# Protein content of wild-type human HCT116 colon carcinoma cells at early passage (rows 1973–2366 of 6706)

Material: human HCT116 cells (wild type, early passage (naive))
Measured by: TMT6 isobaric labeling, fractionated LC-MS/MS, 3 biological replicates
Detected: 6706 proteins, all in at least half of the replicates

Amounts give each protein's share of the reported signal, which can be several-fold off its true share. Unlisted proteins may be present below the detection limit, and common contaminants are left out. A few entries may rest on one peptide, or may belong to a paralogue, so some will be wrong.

| rank | gene | protein | amount (ppm) |
| --- | --- | --- | --- |
| 1973 | BNIP1 | Vesicle transport protein SEC20 | 140 |
| 1974 | UBR2 | E3 ubiquitin-protein ligase UBR2 | 140 |
| 1975 | DDX49 | Probable ATP-dependent RNA helicase DDX49 | 140 |
| 1976 | MRPS23 | Small ribosomal subunit protein mS23 | 140 |
| 1977 | RSU1 | Ras suppressor protein 1 | 140 |
| 1978 | FOXK1 | Forkhead box protein K1 | 140 |
| 1979 | PRKAA1 | 5'-AMP-activated protein kinase catalytic subunit alpha-1 | 140 |
| 1980 | CD109 | CD109 antigen | 140 |
| 1981 | CDK5 | Cyclin-dependent kinase 5 | 140 |
| 1982 | PAIP1 | Polyadenylate-binding protein-interacting protein 1 | 140 |
| 1983 | MRPL9 | Large ribosomal subunit protein bL9m | 140 |
| 1984 | CDK7 | Cyclin-dependent kinase 7 | 140 |
| 1985 | NMRAL1 | NmrA-like family domain-containing protein 1 | 140 |
| 1986 | SCAMP1 | Secretory carrier-associated membrane protein 1 | 140 |
| 1987 | NUP37 | Nucleoporin Nup37 | 140 |
| 1988 | ZMYM4 | Zinc finger MYM-type protein 4 | 140 |
| 1989 | MRPS5 | Small ribosomal subunit protein uS5m | 140 |
| 1990 | RMDN3 | Regulator of microtubule dynamics protein 3 | 140 |
| 1991 | AIFM2 | Ferroptosis suppressor protein 1 | 140 |
| 1992 | BIN1 | Myc box-dependent-interacting protein 1 | 140 |
| 1993 | PDIA5 | Protein disulfide-isomerase A5 | 140 |
| 1994 | GPD1L | Glycerol-3-phosphate dehydrogenase 1-like protein | 140 |
| 1995 | FDPS | Farnesyl pyrophosphate synthase | 140 |
| 1996 | HNRNPLL | Heterogeneous nuclear ribonucleoprotein L-like | 140 |
| 1997 | CTNNBL1 | Beta-catenin-like protein 1 | 140 |
| 1998 | TRIM33 | E3 ubiquitin-protein ligase TRIM33 | 140 |
| 1999 | HMGCS1 | Hydroxymethylglutaryl-CoA synthase, cytoplasmic | 140 |
| 2000 | PITHD1 | PITH domain-containing protein 1 | 140 |
| 2001 | F11R | Junctional adhesion molecule A | 140 |
| 2002 | SPTLC1 | Serine palmitoyltransferase 1 | 140 |
| 2003 | NSUN5 | 28S rRNA (cytosine-C(5))-methyltransferase | 140 |
| 2004 | DNAJA3 | DnaJ homolog subfamily A member 3, mitochondrial | 140 |
| 2005 | KANK2 | KN motif and ankyrin repeat domain-containing protein 2 | 140 |
| 2006 | LNPEP | Leucyl-cystinyl aminopeptidase | 140 |
| 2007 | MFN2 | Mitofusin-2 | 140 |
| 2008 | ERO1A | ERO1-like protein alpha | 140 |
| 2009 | TMED2 | Transmembrane emp24 domain-containing protein 2 | 140 |
| 2010 | ADD3 | Gamma-adducin | 140 |
| 2011 | DNAJB6 | DnaJ homolog subfamily B member 6 | 140 |
| 2012 | PTGES2 | Prostaglandin E synthase 2 | 140 |
| 2013 | TRMT5 | tRNA (guanine(37)-N(1))-methyltransferase | 140 |
| 2014 | NAGK | N-acetyl-D-glucosamine kinase | 140 |
| 2015 | ITSN2 | Intersectin-2 | 140 |
| 2016 | SRGAP2 | SLIT-ROBO Rho GTPase-activating protein 2 | 140 |
| 2017 | WNK1 | Serine/threonine-protein kinase WNK1 | 140 |
| 2018 | CBX5 | Chromobox protein homolog 5 | 140 |
| 2019 | SARS2 | Serine--tRNA ligase, mitochondrial | 140 |
| 2020 | NDUFV1 | NADH dehydrogenase (Ubiquinone) flavoprotein 1, 51kDa, isoform CRA_c | 140 |
| 2021 | LRRC40 | Leucine-rich repeat-containing protein 40 | 140 |
| 2022 | EDF1 | Endothelial differentiation-related factor 1 | 140 |
| 2023 | MPHOSPH8 | M-phase phosphoprotein 8 | 140 |
| 2024 | RNH1 | Ribonuclease inhibitor | 140 |
| 2025 | HSD17B10 | 3-hydroxyacyl-CoA dehydrogenase type-2 | 140 |
| 2026 | NVL | Nuclear valosin-containing protein-like | 140 |
| 2027 | NSRP1 | Nuclear speckle splicing regulatory protein 1 | 140 |
| 2028 | RBM8A | RNA-binding protein 8A | 140 |
| 2029 | MAP7 | Ensconsin | 140 |
| 2030 | NDUFAF4 | NADH dehydrogenase [ubiquinone] 1 alpha subcomplex assembly factor 4 | 140 |
| 2031 | EHMT1 | Histone-lysine N-methyltransferase EHMT1 | 140 |
| 2032 | ACTR1A | Alpha-centractin | 140 |
| 2033 | TMTC3 | Protein O-mannosyl-transferase TMTC3 | 140 |
| 2034 | TBCB | Tubulin-folding cofactor B | 140 |
| 2035 | LSM6 | U6 snRNA-associated Sm-like protein LSm6 | 140 |
| 2036 | SNX4 | Sorting nexin-4 | 140 |
| 2037 | DCUN1D5 | DCN1-like protein 5 | 140 |
| 2038 | SNRPB2 | U2 small nuclear ribonucleoprotein B'' | 140 |
| 2039 | FNTA | Protein farnesyltransferase/geranylgeranyltransferase type-1 subunit alpha | 140 |
| 2040 | RPTOR | Regulatory-associated protein of mTOR | 140 |
| 2041 | CIBAR1 | CBY1-interacting BAR domain-containing protein 1 | 140 |
| 2042 | ATL2 | Atlastin-2 | 140 |
| 2043 | BIN3 | Bridging integrator 3 | 140 |
| 2044 | HPF1 | Histone PARylation factor 1 | 140 |
| 2045 | EMC2 | ER membrane protein complex subunit 2 | 140 |
| 2046 | LEMD3 | Inner nuclear membrane protein Man1 | 140 |
| 2047 | TMEM209 | Transmembrane protein 209 | 140 |
| 2048 | NCOR2 | Nuclear receptor corepressor 2 | 140 |
| 2049 | RPL22 | Large ribosomal subunit protein eL22 | 140 |
| 2050 | ANAPC7 | Anaphase-promoting complex subunit 7 | 140 |
| 2051 | PPIL2 | RING-type E3 ubiquitin-protein ligase PPIL2 | 140 |
| 2052 | CLPP | ATP-dependent Clp protease proteolytic subunit, mitochondrial | 130 |
| 2053 | AHCYL1 | S-adenosylhomocysteine hydrolase-like protein 1 | 130 |
| 2054 | MGA | MAX gene-associated protein | 130 |
| 2055 | KIF20A | Kinesin-like protein KIF20A | 130 |
| 2056 | THOC3 | THO complex subunit 3 | 130 |
| 2057 | PRDX5 | Peroxiredoxin-5, mitochondrial | 130 |
| 2058 | EML2 | Echinoderm microtubule-associated protein-like 2 | 130 |
| 2059 | MAP2K3 | Dual specificity mitogen-activated protein kinase kinase 3 | 130 |
| 2060 | PRIM2 | DNA primase large subunit | 130 |
| 2061 | GCDH | Glutaryl-CoA dehydrogenase, mitochondrial | 130 |
| 2062 | CMBL | Carboxymethylenebutenolidase homolog | 130 |
| 2063 | STX3 | Syntaxin-3 | 130 |
| 2064 | YTHDF2 | YTH domain-containing family protein 2 | 130 |
| 2065 | RPS29 | Small ribosomal subunit protein uS14 | 130 |
| 2066 | PPIH | Peptidyl-prolyl cis-trans isomerase H | 130 |
| 2067 | PIK3R4 | Phosphoinositide 3-kinase regulatory subunit 4 | 130 |
| 2068 | MAP4K4 | Mitogen-activated protein kinase kinase kinase kinase 4 | 130 |
| 2069 | TACO1 | Translational activator of cytochrome c oxidase 1 | 130 |
| 2070 | PTGES3L-AARSD1 | Protein PTGES3L-AARSD1 | 130 |
| 2071 | MRPL22 | 39S ribosomal protein L22, mitochondrial | 130 |
| 2072 | LAS1L | Ribosomal biogenesis protein LAS1L | 130 |
| 2073 | CROCC | Rootletin | 130 |
| 2074 | YARS2 | Tyrosine--tRNA ligase, mitochondrial | 130 |
| 2075 | SNRPD3 | Small nuclear ribonucleoprotein Sm D3 | 130 |
| 2076 | CCDC51 | Mitochondrial potassium channel | 130 |
| 2077 | COG2 | Conserved oligomeric Golgi complex subunit 2 | 130 |
| 2078 | CIRBP | Cold-inducible RNA-binding protein | 130 |
| 2079 | INTS4 | Integrator complex subunit 4 | 130 |
| 2080 | LACTB2 | Endoribonuclease LACTB2 | 130 |
| 2081 | STAMBP | STAM-binding protein | 130 |
| 2082 | NOC4L | Nucleolar complex protein 4 homolog | 130 |
| 2083 | GNS | N-acetylglucosamine-6-sulfatase | 130 |
| 2084 | STUB1 | E3 ubiquitin-protein ligase CHIP | 130 |
| 2085 | PANK4 | 4'-phosphopantetheine phosphatase | 130 |
| 2086 | ENOPH1 | Enolase-phosphatase E1 | 130 |
| 2087 | FNBP1 | Formin-binding protein 1 | 130 |
| 2088 | CDK6 | Cyclin-dependent kinase 6 | 130 |
| 2089 | NXN | Nucleoredoxin | 130 |
| 2090 | GNE | Bifunctional UDP-N-acetylglucosamine 2-epimerase/N-acetylmannosamine kinase | 130 |
| 2091 | KMT2A | Histone-lysine N-methyltransferase 2A | 130 |
| 2092 | STK39 | STE20/SPS1-related proline-alanine-rich protein kinase | 130 |
| 2093 | SLC38A2 | Sodium-coupled neutral amino acid symporter 2 | 130 |
| 2094 | EXOSC2 | Exosome complex component RRP4 | 130 |
| 2095 | GLMN | Glomulin | 130 |
| 2096 | HSD17B12 | Very-long-chain 3-oxoacyl-CoA reductase | 130 |
| 2097 | STAU2 | Double-stranded RNA-binding protein Staufen homolog 2 | 130 |
| 2098 | GET4 | Golgi to ER traffic protein 4 homolog | 130 |
| 2099 | ELMO2 | Engulfment and cell motility protein 2 | 130 |
| 2100 | ECH1 | Delta(3,5)-Delta(2,4)-dienoyl-CoA isomerase, mitochondrial | 130 |
| 2101 | ECI1 | Enoyl-CoA delta isomerase 1, mitochondrial | 130 |
| 2102 | UBA3 | NEDD8-activating enzyme E1 catalytic subunit | 130 |
| 2103 | FKBP15 | FK506-binding protein 15 | 130 |
| 2104 | FAM83H | Protein FAM83H | 130 |
| 2105 | CDC42BPA | Serine/threonine-protein kinase MRCK alpha | 130 |
| 2106 | GNAI2 | Guanine nucleotide-binding protein G(i) subunit alpha-2 | 130 |
| 2107 | EMG1 | Ribosomal RNA small subunit methyltransferase NEP1 | 130 |
| 2108 | NDUFS4 | NADH dehydrogenase [ubiquinone] iron-sulfur protein 4, mitochondrial | 130 |
| 2109 | UBFD1 | Ubiquitin domain-containing protein UBFD1 | 130 |
| 2110 | GRIPAP1 | GRIP1-associated protein 1 | 130 |
| 2111 | SH3GLB1 | Endophilin-B1 | 130 |
| 2112 | BRIX1 | Ribosome biogenesis protein BRX1 homolog | 130 |
| 2113 | POLR1C | DNA-directed RNA polymerases I and III subunit RPAC1 | 130 |
| 2114 | A0A0B4J2E5 | Protein LOC102724159 | 130 |
| 2115 | CHUK | Inhibitor of nuclear factor kappa-B kinase subunit alpha | 130 |
| 2116 | ARFGAP1 | ADP-ribosylation factor GTPase-activating protein 1 | 130 |
| 2117 | PI4KA | Phosphatidylinositol 4-kinase alpha | 130 |
| 2118 | DOCK9 | Dedicator of cytokinesis protein 9 | 130 |
| 2119 | PPP1R18 | Phostensin | 130 |
| 2120 | MFAP1 | Microfibrillar-associated protein 1 | 130 |
| 2121 | LSS | Lanosterol synthase | 130 |
| 2122 | KAT8 | Histone acetyltransferase KAT8 | 130 |
| 2123 | STK24 | Serine/threonine-protein kinase 24 | 130 |
| 2124 | CTU2 | Cytoplasmic tRNA 2-thiolation protein 2 | 130 |
| 2125 | TMEM43 | Transmembrane protein 43 | 130 |
| 2126 | CYCS | Cytochrome c | 130 |
| 2127 | UFD1 | Ubiquitin recognition factor in ER-associated degradation protein 1 | 130 |
| 2128 | NSDHL | Sterol-4-alpha-carboxylate 3-dehydrogenase, decarboxylating | 130 |
| 2129 | ABCB7 | ATP-binding cassette sub-family B member 7, mitochondrial | 130 |
| 2130 | MOGS | Mannosyl-oligosaccharide glucosidase | 130 |
| 2131 | POLDIP2 | Polymerase delta-interacting protein 2 | 130 |
| 2132 | SEC24B | Protein transport protein Sec24B | 130 |
| 2133 | EIF2B2 | Translation initiation factor eIF-2B subunit beta | 130 |
| 2134 | DDI2 | Protein DDI1 homolog 2 | 130 |
| 2135 | RBBP4 | Histone-binding protein RBBP4 | 130 |
| 2136 | TTC27 | Tetratricopeptide repeat protein 27 | 130 |
| 2137 | MRPL17 | Large ribosomal subunit protein bL17m | 130 |
| 2138 | ZC3H18 | Zinc finger CCCH domain-containing protein 18 | 130 |
| 2139 | PSMB3 | Proteasome subunit beta type-3 | 130 |
| 2140 | ATR | Serine/threonine-protein kinase ATR | 130 |
| 2141 | RAE1 | mRNA export factor RAE1 | 130 |
| 2142 | GSTK1 | Glutathione S-transferase kappa 1 | 130 |
| 2143 | TASOR2 | Protein TASOR 2 | 130 |
| 2144 | TAF2 | Transcription initiation factor TFIID subunit 2 | 130 |
| 2145 | SFXN3 | Sideroflexin | 130 |
| 2146 | SEC11A | Signal peptidase complex catalytic subunit SEC11 | 130 |
| 2147 | MRPS7 | 28S ribosomal protein S7, mitochondrial | 130 |
| 2148 | METTL5 | rRNA N(6)-adenosine-methyltransferase METTL5 | 130 |
| 2149 | UBL4A | Ubiquitin-like protein 4A | 130 |
| 2150 | BAG5 | BAG family molecular chaperone regulator 5 | 130 |
| 2151 | AKAP8 | A-kinase anchor protein 8 | 130 |
| 2152 | PPP6C | Serine/threonine-protein phosphatase 6 catalytic subunit | 130 |
| 2153 | HDAC2 | Histone deacetylase 2 | 130 |
| 2154 | SLC27A4 | Long-chain fatty acid transport protein 4 | 130 |
| 2155 | KNTC1 | Kinetochore-associated protein 1 | 130 |
| 2156 | GNL3L | Guanine nucleotide-binding protein-like 3-like protein | 130 |
| 2157 | EEF2K | Eukaryotic elongation factor 2 kinase | 130 |
| 2158 | SURF4 | Surfeit locus protein 4 | 130 |
| 2159 | MPST | 3-mercaptopyruvate sulfurtransferase | 130 |
| 2160 | SMARCD2 | SMARCD2 protein | 130 |
| 2161 | PQBP1 | Polyglutamine-binding protein 1 | 130 |
| 2162 | PCK2 | Phosphoenolpyruvate carboxykinase [GTP], mitochondrial | 130 |
| 2163 | NSUN4 | 5-cytosine rRNA methyltransferase NSUN4 | 130 |
| 2164 | PARVA | Alpha-parvin | 130 |
| 2165 | SUPV3L1 | ATP-dependent RNA helicase SUPV3L1, mitochondrial | 130 |
| 2166 | PTER | N-acetyltaurine hydrolase | 130 |
| 2167 | CACTIN | Splicing factor Cactin | 130 |
| 2168 | KIFC1 | Kinesin-like protein KIFC1 | 130 |
| 2169 | ARHGAP4 | Rho GTPase-activating protein 4 | 130 |
| 2170 | MED1 | Mediator of RNA polymerase II transcription subunit 1 | 130 |
| 2171 | PCYT1A | Choline-phosphate cytidylyltransferase A | 130 |
| 2172 | TRA2A | Transformer-2 protein homolog alpha | 130 |
| 2173 | LZTFL1 | Leucine zipper transcription factor-like protein 1 | 130 |
| 2174 | RAB35 | Ras-related protein Rab-35 | 130 |
| 2175 | LYPLAL1 | Lysophospholipase-like protein 1 | 130 |
| 2176 | FAM98B | Protein FAM98B | 130 |
| 2177 | DDX51 | ATP-dependent RNA helicase DDX51 | 130 |
| 2178 | PIN1 | Peptidyl-prolyl cis-trans isomerase NIMA-interacting 1 | 130 |
| 2179 | ZRANB2 | Zinc finger Ran-binding domain-containing protein 2 | 130 |
| 2180 | ERI1 | 3'-5' exoribonuclease 1 | 130 |
| 2181 | NCAPD3 | Condensin-2 complex subunit D3 | 130 |
| 2182 | G3V599 | Melanoma inhibitory activity protein 2 | 130 |
| 2183 | EWSR1 | RNA-binding protein EWS | 130 |
| 2184 | ANO6 | Anoctamin-6 | 130 |
| 2185 | SCAF8 | Protein SCAF8 | 130 |
| 2186 | PDHX | Pyruvate dehydrogenase protein X component, mitochondrial | 130 |
| 2187 | ARPC5 | Actin-related protein 2/3 complex subunit 5 | 130 |
| 2188 | FRYL | Protein furry homolog-like | 130 |
| 2189 | VPS4B | Vacuolar protein sorting-associated protein 4B | 130 |
| 2190 | CCDC93 | Coiled-coil domain-containing protein 93 | 130 |
| 2191 | EML3 | Echinoderm microtubule associated protein like 3, isoform CRA_e | 130 |
| 2192 | PRKAG1 | 5'-AMP-activated protein kinase subunit gamma-1 | 120 |
| 2193 | CSRP1 | Cysteine and glycine-rich protein 1 | 120 |
| 2194 | PCF11 | Pre-mRNA cleavage complex 2 protein Pcf11 | 120 |
| 2195 | ZMAT2 | Zinc finger matrin-type protein 2 | 120 |
| 2196 | KDM1A | Lysine-specific histone demethylase 1A | 120 |
| 2197 | SSR4 | Translocon-associated protein subunit delta | 120 |
| 2198 | NT5C | 5'(3')-deoxyribonucleotidase, cytosolic type | 120 |
| 2199 | RPS12 | Small ribosomal subunit protein eS12 | 120 |
| 2200 | STK4 | Serine/threonine-protein kinase 4 | 120 |
| 2201 | SEC24D | Protein transport protein Sec24D | 120 |
| 2202 | OCLN | Occludin | 120 |
| 2203 | GSDMD | Gasdermin domain containing 1, isoform CRA_d | 120 |
| 2204 | MBOAT7 | Membrane-bound acylglycerophosphatidylinositol O-acyltransferase MBOAT7 | 120 |
| 2205 | PAPSS2 | Bifunctional 3'-phosphoadenosine 5'-phosphosulfate synthase 2 | 120 |
| 2206 | CDC42EP4 | Cdc42 effector protein 4 | 120 |
| 2207 | GBA | Glucosylceramidase | 120 |
| 2208 | AUP1 | Lipid droplet-regulating VLDL assembly factor AUP1 | 120 |
| 2209 | RIOK1 | Serine/threonine-protein kinase RIO1 | 120 |
| 2210 | CWF19L1 | CWF19-like protein 1 | 120 |
| 2211 | SCAF1 | Splicing factor, arginine/serine-rich 19 | 120 |
| 2212 | UBE2Z | Ubiquitin-conjugating enzyme E2 Z | 120 |
| 2213 | CMAS | N-acylneuraminate cytidylyltransferase | 120 |
| 2214 | MRPL44 | Large ribosomal subunit protein mL44 | 120 |
| 2215 | SCAMP3 | Secretory carrier-associated membrane protein 3 | 120 |
| 2216 | GNA11 | Guanine nucleotide-binding protein subunit alpha-11 | 120 |
| 2217 | PLEK2 | Pleckstrin-2 | 120 |
| 2218 | BAG3 | BAG family molecular chaperone regulator 3 | 120 |
| 2219 | SLC25A1 | Tricarboxylate transport protein, mitochondrial | 120 |
| 2220 | DNAJC11 | DnaJ homolog subfamily C member 11 | 120 |
| 2221 | ATP5PD | ATP synthase peripheral stalk subunit d, mitochondrial | 120 |
| 2222 | REXO4 | RNA exonuclease 4 | 120 |
| 2223 | STX18 | Syntaxin-18 | 120 |
| 2224 | OTUB1 | Ubiquitin thioesterase OTUB1 | 120 |
| 2225 | MYG1 | MYG1 exonuclease | 120 |
| 2226 | PTGES3 | Prostaglandin E synthase 3 | 120 |
| 2227 | ENO2 | Gamma-enolase | 120 |
| 2228 | NAA35 | N-alpha-acetyltransferase 35, NatC auxiliary subunit | 120 |
| 2229 | PPAN | Protein PPAN-P2RY11 | 120 |
| 2230 | CDCA2 | Cell division cycle-associated protein 2 | 120 |
| 2231 | ELMOD2 | ELMO domain-containing protein 2 | 120 |
| 2232 | CDKAL1 | Threonylcarbamoyladenosine tRNA methylthiotransferase | 120 |
| 2233 | BAZ2A | Bromodomain adjacent to zinc finger domain protein 2A | 120 |
| 2234 | NAPG | Gamma-soluble NSF attachment protein | 120 |
| 2235 | CHMP2B | Charged multivesicular body protein 2b | 120 |
| 2236 | CSNK1D | Casein kinase I isoform delta | 120 |
| 2237 | TATDN1 | Putative deoxyribonuclease TATDN1 | 120 |
| 2238 | GGH | Gamma-glutamyl hydrolase | 120 |
| 2239 | CKMT1A | Creatine kinase U-type, mitochondrial | 120 |
| 2240 | NOP9 | Nucleolar protein 9 | 120 |
| 2241 | RSF1 | Remodeling and spacing factor 1 | 120 |
| 2242 | RNGTT | mRNA-capping enzyme | 120 |
| 2243 | MAP2K4 | Dual specificity mitogen-activated protein kinase kinase 4 | 120 |
| 2244 | CYB5B | Cytochrome b5 type B | 120 |
| 2245 | STK10 | Serine/threonine-protein kinase 10 | 120 |
| 2246 | DDX39A | ATP-dependent RNA helicase DDX39A | 120 |
| 2247 | AGK | Acylglycerol kinase, mitochondrial | 120 |
| 2248 | GATB | Glutamyl-tRNA(Gln) amidotransferase subunit B, mitochondrial | 120 |
| 2249 | PSMB4 | Proteasome subunit beta type-4 | 120 |
| 2250 | MAGT1 | Magnesium transporter protein 1 | 120 |
| 2251 | FAHD1 | Oxaloacetate tautomerase FAHD1, mitochondrial | 120 |
| 2252 | FANCD2 | Fanconi anemia group D2 protein | 120 |
| 2253 | CRKL | Crk-like protein | 120 |
| 2254 | UBA5 | Ubiquitin-like modifier-activating enzyme 5 | 120 |
| 2255 | ANKLE2 | Ankyrin repeat and LEM domain-containing protein 2 | 120 |
| 2256 | TBC1D9B | TBC1 domain family member 9B | 120 |
| 2257 | PIBF1 | Progesterone-induced-blocking factor 1 | 120 |
| 2258 | NCSTN | Nicastrin | 120 |
| 2259 | ARPC1A | Actin-related protein 2/3 complex subunit 1A | 120 |
| 2260 | ALG5 | Dolichyl-phosphate beta-glucosyltransferase | 120 |
| 2261 | USP36 | Ubiquitin carboxyl-terminal hydrolase 36 | 120 |
| 2262 | RIPK1 | Receptor-interacting serine/threonine-protein kinase 1 | 120 |
| 2263 | TRAF2 | TNF receptor-associated factor 2 | 120 |
| 2264 | EDC3 | Enhancer of mRNA-decapping protein 3 | 120 |
| 2265 | LYN | Tyrosine-protein kinase Lyn | 120 |
| 2266 | SAP30BP | SAP30-binding protein | 120 |
| 2267 | PHC2 | Polyhomeotic-like protein 2 | 120 |
| 2268 | TK1 | Thymidine kinase | 120 |
| 2269 | EXOC6B | Exocyst complex component 6B | 120 |
| 2270 | NCDN | Neurochondrin | 120 |
| 2271 | CCDC25 | Coiled-coil domain-containing protein 25 | 120 |
| 2272 | ZNF598 | E3 ubiquitin-protein ligase ZNF598 | 120 |
| 2273 | GNA13 | Guanine nucleotide-binding protein subunit alpha-13 | 120 |
| 2274 | FIP1L1 | Pre-mRNA 3'-end-processing factor FIP1 | 120 |
| 2275 | PCCA | Propionyl-CoA carboxylase alpha chain, mitochondrial | 120 |
| 2276 | PHAX | Phosphorylated adapter RNA export protein | 120 |
| 2277 | THYN1 | Thymocyte nuclear protein 1 | 120 |
| 2278 | CPSF7 | Cleavage and polyadenylation specificity factor subunit 7 | 120 |
| 2279 | PYM1 | Partner of Y14 and mago | 120 |
| 2280 | CKS1B | Cyclin-dependent kinases regulatory subunit 1 | 120 |
| 2281 | CTBP1 | C-terminal-binding protein 1 | 120 |
| 2282 | SYNRG | Synergin gamma | 120 |
| 2283 | ERCC3 | General transcription and DNA repair factor IIH helicase/translocase subunit XPB | 120 |
| 2284 | DHX8 | ATP-dependent RNA helicase DHX8 | 120 |
| 2285 | ARF5 | ADP-ribosylation factor 5 | 120 |
| 2286 | ATP6V1D | V-type proton ATPase subunit D | 120 |
| 2287 | MED17 | Mediator of RNA polymerase II transcription subunit 17 | 120 |
| 2288 | EARS2 | Nondiscriminating glutamyl-tRNA synthetase EARS2, mitochondrial | 120 |
| 2289 | ARL6IP5 | PRA1 family protein 3 | 120 |
| 2290 | ATP5IF1 | ATPase inhibitor, mitochondrial | 120 |
| 2291 | CEP135 | Centrosomal protein of 135 kDa | 120 |
| 2292 | INF2 | Inverted formin-2 | 120 |
| 2293 | TBC1D10B | TBC1 domain family member 10B | 120 |
| 2294 | NCOA5 | Nuclear receptor coactivator 5 | 120 |
| 2295 | DIMT1 | Dimethyladenosine transferase | 120 |
| 2296 | UBASH3B | Ubiquitin-associated and SH3 domain-containing protein B | 120 |
| 2297 | MED12 | Mediator of RNA polymerase II transcription subunit 12 | 120 |
| 2298 | AKT1 | RAC-alpha serine/threonine-protein kinase | 120 |
| 2299 | PITPNA | Phosphatidylinositol transfer protein alpha isoform | 120 |
| 2300 | SLC25A12 | Electrogenic aspartate/glutamate antiporter SLC25A12, mitochondrial | 120 |
| 2301 | PRPF18 | Pre-mRNA-splicing factor 18 | 120 |
| 2302 | RPRD1A | Regulation of nuclear pre-mRNA domain-containing protein 1A | 120 |
| 2303 | LAMB1 | Laminin subunit beta-1 | 120 |
| 2304 | NDUFB5 | NADH dehydrogenase [ubiquinone] 1 beta subcomplex subunit 5, mitochondrial | 120 |
| 2305 | UBE2K | Ubiquitin-conjugating enzyme E2 K | 120 |
| 2306 | PPP2R4 | Serine/threonine-protein phosphatase 2A activator | 120 |
| 2307 | GMFB | Glia maturation factor beta | 120 |
| 2308 | NHERF2 | Na(+)/H(+) exchange regulatory cofactor NHE-RF2 | 120 |
| 2309 | AMPD3 | AMP deaminase 3 | 120 |
| 2310 | COG1 | Conserved oligomeric Golgi complex subunit 1 | 120 |
| 2311 | FKBP10 | Peptidyl-prolyl cis-trans isomerase FKBP10 | 120 |
| 2312 | OSBPL9 | Oxysterol-binding protein-related protein 9 | 120 |
| 2313 | NEK9 | Serine/threonine-protein kinase Nek9 | 120 |
| 2314 | RPS6KA1 | Ribosomal protein S6 kinase | 120 |
| 2315 | ARF6 | ADP-ribosylation factor 6 | 120 |
| 2316 | SNAP29 | Synaptosomal-associated protein 29 | 120 |
| 2317 | ASCC2 | Activating signal cointegrator 1 complex subunit 2 | 120 |
| 2318 | TGS1 | Trimethylguanosine synthase | 120 |
| 2319 | MTUS1 | Microtubule-associated tumor suppressor 1 | 120 |
| 2320 | ARF3 | ADP-ribosylation factor 3 | 120 |
| 2321 | KIF1B | Kinesin-like protein KIF1B | 120 |
| 2322 | DCPS | m7GpppX diphosphatase | 110 |
| 2323 | NDUFA13 | NADH dehydrogenase [ubiquinone] 1 alpha subcomplex subunit 13 | 110 |
| 2324 | EIF4E | Eukaryotic translation initiation factor 4E | 110 |
| 2325 | ABCC4 | ATP-binding cassette sub-family C member 4 | 110 |
| 2326 | AKAP13 | A-kinase anchor protein 13 | 110 |
| 2327 | HSPBP1 | Hsp70-binding protein 1 | 110 |
| 2328 | SLIRP | SRA stem-loop-interacting RNA-binding protein, mitochondrial | 110 |
| 2329 | LEO1 | RNA polymerase-associated protein LEO1 | 110 |
| 2330 | GALE | UDP-glucose 4-epimerase | 110 |
| 2331 | COPS6 | COP9 signalosome complex subunit 6 | 110 |
| 2332 | FKBP8 | Peptidyl-prolyl cis-trans isomerase FKBP8 | 110 |
| 2333 | BUD13 | BUD13 homolog | 110 |
| 2334 | PCMT1 | Protein-L-isoaspartate O-methyltransferase | 110 |
| 2335 | DGCR8 | Microprocessor complex subunit DGCR8 | 110 |
| 2336 | MAP2K1 | Dual specificity mitogen-activated protein kinase kinase 1 | 110 |
| 2337 | COMT | Catechol O-methyltransferase | 110 |
| 2338 | ORC6 | Origin recognition complex subunit 6 | 110 |
| 2339 | SMTN | Smoothelin | 110 |
| 2340 | IVD | Isovaleryl-CoA dehydrogenase, mitochondrial | 110 |
| 2341 | DNAJC21 | DnaJ homolog subfamily C member 21 | 110 |
| 2342 | TST | Thiosulfate sulfurtransferase | 110 |
| 2343 | MRPS6 | Small ribosomal subunit protein bS6m | 110 |
| 2344 | ATG7 | Ubiquitin-like modifier-activating enzyme ATG7 | 110 |
| 2345 | COX15 | Heme A synthase COX15 | 110 |
| 2346 | MIPEP | Mitochondrial intermediate peptidase | 110 |
| 2347 | UBR1 | E3 ubiquitin-protein ligase UBR1 | 110 |
| 2348 | THADA | tRNA (32-2'-O)-methyltransferase regulator THADA | 110 |
| 2349 | PSMD9 | 26S proteasome non-ATPase regulatory subunit 9 | 110 |
| 2350 | H0YHG0 | DnaJ homolog subfamily C member 14 | 110 |
| 2351 | M6PR | Cation-dependent mannose-6-phosphate receptor | 110 |
| 2352 | MTERF3 | Transcription termination factor 3, mitochondrial | 110 |
| 2353 | ATP6V0A1 | V-type proton ATPase 116 kDa subunit a 1 | 110 |
| 2354 | ATG9A | Autophagy-related protein 9A | 110 |
| 2355 | PIK3C3 | Phosphatidylinositol 3-kinase | 110 |
| 2356 | DCK | Deoxycytidine kinase | 110 |
| 2357 | EXOC4 | Exocyst complex component 4 | 110 |
| 2358 | TUBA4A | Tubulin alpha-4A chain | 110 |
| 2359 | ACAP2 | Arf-GAP with coiled-coil, ANK repeat and PH domain-containing protein 2 | 110 |
| 2360 | NT5C3A | Cytosolic 5'-nucleotidase 3A | 110 |
| 2361 | ARIH1 | E3 ubiquitin-protein ligase ARIH1 | 110 |
| 2362 | TAB1 | TGF-beta-activated kinase 1 and MAP3K7-binding protein 1 | 110 |
| 2363 | INTS3 | Integrator complex subunit 3 | 110 |
| 2364 | EXOSC8 | Exosome complex component RRP43 | 110 |
| 2365 | POLR1E | DNA-directed RNA polymerase I subunit RPA49 | 110 |
| 2366 | ACAT2 | Acetyl-CoA acetyltransferase, cytosolic | 110 |